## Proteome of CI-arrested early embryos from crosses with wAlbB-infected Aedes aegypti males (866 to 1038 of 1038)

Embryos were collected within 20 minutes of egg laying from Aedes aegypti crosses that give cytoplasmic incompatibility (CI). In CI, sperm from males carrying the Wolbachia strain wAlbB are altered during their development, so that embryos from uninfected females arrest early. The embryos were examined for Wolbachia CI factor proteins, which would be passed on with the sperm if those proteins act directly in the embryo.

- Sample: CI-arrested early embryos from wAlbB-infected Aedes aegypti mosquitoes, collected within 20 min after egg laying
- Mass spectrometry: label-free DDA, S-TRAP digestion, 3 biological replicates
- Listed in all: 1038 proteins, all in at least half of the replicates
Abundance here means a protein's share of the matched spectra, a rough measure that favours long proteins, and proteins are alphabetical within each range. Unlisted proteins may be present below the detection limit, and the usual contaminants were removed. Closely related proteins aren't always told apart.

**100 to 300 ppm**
- 110674823 – 5-hydroxyisourate hydrolase
- 110676828 – Replication factor C subunit 3
- 110680834 – Histone H3
- 110680988 – Histone H2A/H2B/H3 domain-containing protein
- 23687581 – Sm domain-containing protein
- 5563955 – Serine/threonine-protein phosphatase
- 5564391 – Dolichyl-diphosphooligosaccharide--protein glycosyltransferase subunit STT3A
- 5565279 – Uncharacterized protein
- 5565418 – ATP-dependent (S)-NAD(P)H-hydrate dehydratase
- 5565878 – Ubiquitin-like protein NEDD8
- 5565981 – Glycylpeptide N-tetradecanoyltransferase
- 5566521 – carnitine O-palmitoyltransferase
- 5566582 – Laminin IV type A domain-containing protein
- 5566864 – Uncharacterized protein
- 5566868 – Dipeptidase
- 5566978 – COP9 signalosome complex subunit 2
- 5567371 – Dihydroorotate dehydrogenase (quinone), mitochondrial
- 5567559 – Histone H3
- 5568150 – Asparagine--tRNA ligase, cytoplasmic
- 5568498 – acetyl-CoA C-acetyltransferase
- 5568602 – Prefoldin subunit 6
- 5568719 – Uncharacterized protein
- 5569738 – Cytochrome b-c1 complex subunit 7
- 5570606 – Pyrroline-5-carboxylate reductase
- 5570664 – Uncharacterized protein
- 5571907 – NADH dehydrogenase [ubiquinone] 1 alpha subcomplex subunit 9, mitochondrial
- 5572377 – ethanolamine kinase
- 5573948 – Dolichyl-diphosphooligosaccharide--protein glycosyltransferase subunit DAD1
- 5574746 – Complex I-49kD
- 5574772 – Histone H3
- 5574929 – Eukaryotic translation initiation factor 2 subunit 2
- 5575201 – Putative cop9 signalosome complex subunit
- 5575236 – Uncharacterized protein
- 5575813 – Glutathione peroxidase
- 5576199 – Uncharacterized protein
- 5577974 – Adhesion regulating molecule 1 (110 kda cell membrane glycoprotein)
- 5578472 – Histone H2B
- 5579023 – tRNA (cytosine(34)-C(5))-methyltransferase
- 5579661 – Uncharacterized protein
- 5580021 – Uncharacterized protein
- 5580036 – NADH dehydrogenase [ubiquinone] 1 beta subcomplex subunit 9
- AAEL000673 – ATP-dependent (S)-NAD(P)H-hydrate dehydratase

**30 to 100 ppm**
- 110674695 – Histone H2A/H2B/H3 domain-containing protein
- 110675421 – Histone H2A/H2B/H3 domain-containing protein
- 110675597 – Dynein heavy chain linker domain-containing protein
- 110675667 – Mitochondrial import receptor subunit TOM22 homolog
- 110675740 – NECAP PHear domain-containing protein
- 110675839 – MSP domain-containing protein
- 110676030 – Coatomer subunit epsilon
- 110676916 – ATP-dependent Clp protease proteolytic subunit
- 110677851 – Enoyl reductase (ER) domain-containing protein
- 110678504 – NADH-plastoquinone oxidoreductase
- 110680277 – non-specific serine/threonine protein kinase
- 110681031 – glycine hydroxymethyltransferase
- 110681451 – Serine/threonine-protein phosphatase 2A activator
- 23687867 – Casein kinase II subunit beta
- 5563578 – Uncharacterized protein
- 5563966 – Glucose-methanol-choline oxidoreductase N-terminal domain-containing protein
- 5564012 – Uncharacterized protein
- 5564024 – COP9 signalosome complex subunit 6
- 5564156 – Short-chain specific acyl-CoA dehydrogenase, mitochondrial
- 5564323 – Long-chain-fatty-acid--CoA ligase
- 5564636 – Eukaryotic translation initiation factor 4C
- 5565132 – COP9 signalosome complex subunit 5
- 5565480 – DNA mismatch repair proteins mutS family domain-containing protein
- 5565541 – Uncharacterized protein
- 5565619 – (3R)-3-hydroxyacyl-CoA dehydrogenase
- 5565718 – K Homology domain-containing protein
- 5566074 – Uncharacterized protein
- 5566309 – Pyruvate dehydrogenase E1 component subunit alpha
- 5566332 – Ig-like domain-containing protein
- 5566585 – GCS light chain
- 5566845 – Uncharacterized protein
- 5567045 – Uncharacterized protein
- 5567290 – Uncharacterized protein
- 5567419 – peptidyl-tRNA hydrolase
- 5567789 – Uncharacterized protein
- 5567821 – NADH dehydrogenase [ubiquinone] 1 beta subcomplex subunit 8, mitochondrial
- 5567889 – Uncharacterized protein
- 5568054 – Uncharacterized protein
- 5568202 – Uncharacterized protein
- 5568499 – Serine/threonine-protein phosphatase PGAM5, mitochondrial
- 5568516 – Cullin family profile domain-containing protein
- 5568552 – Uncharacterized protein
- 5568600 – Adenosine kinase
- 5568630 – Protein yellow
- 5568708 – NADH dehydrogenase [ubiquinone] 1 beta subcomplex subunit 3
- 5569047 – Uncharacterized protein
- 5569338 – Actin-related protein 2/3 complex subunit
- 5569380 – Helicase
- 5569591 – Potein tyrosine phosphatase SHP1
- 5569682 – cGMP-dependent protein kinase
- 5569891 – Trafficking protein particle complex subunit
- 5569992 – NADH:ubiquinone oxidoreductase-like 20kDa subunit domain-containing protein
- 5570020 – Complex III subunit 9
- 5570136 – Glutamate--cysteine ligase
- 5570245 – Serine/threonine protein phosphatase 2A regulatory subunit
- 5570336 – Small nuclear ribonucleoprotein Sm D1
- 5570528 – Hydroxysteroid dehydrogenase-like protein 2
- 5570670 – NADH dehydrogenase [ubiquinone] 1 beta subcomplex subunit 7
- 5570727 – PPM-type phosphatase domain-containing protein
- 5570801 – RCC1-like domain-containing protein
- 5570827 – Mitochondrial ribosomal protein L28
- 5570857 – Stress-activated protein kinase JNK
- 5570994 – very-long-chain enoyl-CoA reductase
- 5571226 – EF-hand domain-containing protein
- 5571413 – Ubiquitin fusion degradation protein 1 homolog
- 5571798 – Agenet-like domain-containing protein
- 5571980 – Ubiquitin carboxyl-terminal hydrolase MINDY
- 5572056 – THO complex subunit 2
- 5572119 – palmitoyl-protein hydrolase
- 5572308 – Metallo-beta-lactamase domain-containing protein
- 5572433 – ATP-dependent Clp protease proteolytic subunit
- 5572547 – alanine transaminase
- 5572552 – 26S protease (S4) regulatory subunit, putative
- 5572554 – Uncharacterized protein
- 5572600 – Peptidyl-prolyl cis-trans isomerase
- 5572640 – Uncharacterized protein
- 5572799 – Arp2/3 complex 34 kDa subunit
- 5572940 – SAM domain-containing protein
- 5573443 – peptidylprolyl isomerase
- 5573465 – Uncharacterized protein
- 5573581 – FAD/NAD(P)-binding domain-containing protein
- 5573710 – RNA helicase
- 5574555 – Small nuclear ribonucleoprotein E
- 5574633 – Mitochondrial solute carrier protein
- 5574834 – Small nuclear ribonucleoprotein Sm D3
- 5574975 – MICOS complex subunit MIC10
- 5575232 – Nuclear pore protein
- 5575374 – DNA mismatch repair protein
- 5575514 – Uncharacterized protein
- 5575750 – Uncharacterized protein
- 5575837 – Protein kinase domain-containing protein
- 5575924 – Tr-type G domain-containing protein
- 5576003 – Protein SEC13 homolog
- 5576019 – Uncharacterized protein
- 5576141 – Protein kinase domain-containing protein
- 5576201 – Glucosidase 2 subunit beta
- 5576461 – non-specific serine/threonine protein kinase
- 5576479 – Uncharacterized protein
- 5576487 – Probable cytosolic iron-sulfur protein assembly protein Ciao1
- 5577097 – Nuclear pore complex protein Nup85
- 5577308 – 10 kDa heat shock protein, mitochondrial
- 5577338 – OSK domain-containing protein
- 5577486 – Coatomer subunit delta
- 5577490 – Uncharacterized protein
- 5577491 – Uncharacterized protein
- 5577510 – Uncharacterized protein
- 5577671 – Thymidylate synthase
- 5577809 – coproporphyrinogen oxidase
- 5577910 – 60S ribosomal protein 15.5kD/SNU13
- 5577997 – C2H2-type domain-containing protein
- 5578101 – Signal peptidase complex subunit 2
- 5578149 – Cullin family profile domain-containing protein
- 5578271 – Pyridoxal phosphate homeostasis protein
- 5578318 – HMG box domain-containing protein
- 5578370 – E3 UFM1-protein ligase 1 homolog
- 5578710 – calcium/calmodulin-dependent protein kinase
- 5578796 – Cytochrome b-c1 complex subunit Rieske, mitochondrial
- 5578833 – NADH dehydrogenase [ubiquinone] 1 alpha subcomplex subunit 11
- 5578887 – Uncharacterized protein
- 5578943 – V-type proton ATPase subunit a
- 5579822 – Lysosomal Pro-X carboxypeptidase
- 5580034 – Dolichol-phosphate mannosyltransferase subunit 1
- 5580053 – Uncharacterized protein
- 5580056 – Dolichyl-diphosphooligosaccharide--protein glycosyltransferase 48 kDa subunit
- AAEL002464 – V-type proton ATPase subunit F
- AAEL003536 – E3 UFM1-protein ligase 1 homolog
- AAEL011136 – ATPase ASNA1 homolog
- AAEL012279 – Eukaryotic translation initiation factor 3 subunit J
- Ciao1 – Probable cytosolic iron-sulfur protein assembly protein Ciao1
- eIF3-S4-1 – Eukaryotic translation initiation factor 3 subunit G
- RpL38 – Large ribosomal subunit protein eL38